## Rattus norvegicus Atp6v1d (V-type proton ATPase subunit D)

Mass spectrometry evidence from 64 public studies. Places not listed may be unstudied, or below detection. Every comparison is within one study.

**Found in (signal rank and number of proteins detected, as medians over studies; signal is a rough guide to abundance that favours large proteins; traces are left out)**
  kidney tubules [#290 of 5900 (1 study)]
  cerebral cortex [#280 of 3900 (1 study)]
  medial prefrontal cortex [#320 of 4500 (1 study)]
  medial amygdala [#370 of 4500 (1 study)]
  nucleus accumbens [#450 of 5900 (2 studies, 370 to 530)]
  cerebellum molecular layer [#490 of 5100 (1 study)]
  hippocampus [#490 of 4200 (10 studies, middle half 430 to 550)]
  cerebellar white matter [#550 of 4900 (1 study)]
  neocortex [#460 of 3300 (1 study)]
  glomerulus [#660 of 6200 (1 study)]
  brain [#500 of 3300 (5 studies, 400 to 980)]
  frontal cortex [#950 of 5800 (2 studies, 370 to 1500)]
  kidney [#1000 of 6200 (4 studies, 270 to 1100)]
  visual cortex [#560 of 1900 (1 study)]
  oligodendrocyte precursor cells [#860 of 3400 (1 study)]
  NR8383 cells [#1200 of 6000 (1 study)]
  spinal cord [#1300 of 6700 (2 studies, 870 to 1800)]
  urine [#740 of 1900 (1 study)]
  PC12 cells [#1100 of 3700 (2 studies, 440 to 1700)]
  neurointermediate lobe of pituitary [#1500 of 7400 (2 studies, 1500 to 1600)]
  spinal dorsal horn [#760 of 1700 (1 study)]
  cortical neurons [#1100 of 3300 (2 studies, 760 to 1500)]
  biotube graft [#800 of 1600 (1 study)]
  cultured neuronal cells [#1600 of 6300 (1 study)]
  INS-1E cells [#1600 of 6300 (2 studies)]
  INS-1 cells [#1700 of 5000 (1 study)]
  right atrium [#1900 of 5700 (1 study)]
  left atrium [#1900 of 5600 (1 study)]
  lung [#2300 of 7600 (2 studies, 1900 to 2700)]
  left ventricle [#2000 of 5400 (1 study)]
  liver [#1900 of 4600 (3 studies, 1200 to 2600)]
  right ventricle [#2100 of 5300 (1 study)]
  cochlea [#1300 of 2000 (1 study)]
  trigeminal ganglion [#2000 of 4800 (1 study)]
  thymus [#1900 of 3800 (1 study)]
  prostate [#1900 of 3900 (1 study)]
  heart [#2600 of 5500 (4 studies, 2300 to 2800)]
  cardiac fibroblasts [#1800 of 2800 (1 study)]
  cardiomyocytes [#2500 of 4700 (2 studies, 1600 to 3500)]
  atrial cardiomyocytes [#2700 of 4400 (1 study)]
  testis [#3100 of 5600 (1 study)]
  bone marrow mesenchymal stromal cells [#4000 of 7300 (1 study)]
  primitive heart tube [#4100 of 7100 (1 study)]
  heart primordium [#4500 of 7200 (1 study)]

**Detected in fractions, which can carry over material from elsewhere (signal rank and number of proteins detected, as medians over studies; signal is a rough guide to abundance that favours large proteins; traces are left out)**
  brain, synaptic vesicles [#70 of 2300 (2 studies, 49 to 91)]
  striatum, membranes [#290 of 2400 (1 study)]
  hippocampus, synaptosomes [#290 of 2100 (1 study)]
  hippocampus, synaptoneurosomes [#550 of 3800 (1 study)]
  INS-1E cells, nucleus [#1000 of 9300 (1 study)]
  INS-1E cells, membranes [#1500 of 9300 (1 study)]
  frontal cortex, synaptosomes [#1300 of 6700 (1 study)]
  INS-1E cells, cytoplasm [#1500 of 6800 (1 study)]

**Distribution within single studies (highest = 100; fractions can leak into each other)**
  kidney 100, lung 21, testis 18, skeletal muscle 7
  fractions of INS-1E cells: nucleus 100, cytoplasm 55, membranes 41, whole 40

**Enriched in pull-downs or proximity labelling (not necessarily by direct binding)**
  AKAP2 immunoprecipitation vs control IgG [anti-AKAP2 immunoprecipitations from primary rat cardiac fibroblasts]: quantified only in AKAP2 IP (n=3)

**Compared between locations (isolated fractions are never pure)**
  synaptic vesicle fraction vs synaptosome fraction [Rattus norvegicus brain]: 7.3-fold higher (n=3)
  brain vs liver [Rattus norvegicus]: quantified only in brain (n=3)
  cardiac fibroblasts vs cardiomyocytes [Rattus norvegicus]: 1.8-fold higher (n=3)
  nucleus vs total lysate [Rattus norvegicus INS-1E cells]: 2.4-fold higher (n=3)
  kidney vs liver [Rattus norvegicus]: quantified only in kidney (n=3)
  tubules vs glomeruli, after ex vivo perifusion [Rattus norvegicus]: 3.6-fold higher (n=3)
  lung vs kidney [Rattus norvegicus]: 5.2-fold lower (n=4)
  leg muscle vs kidney [Rattus norvegicus]: 13-fold lower (n=4)
  testis vs kidney [Rattus norvegicus]: 5.3-fold lower (n=4)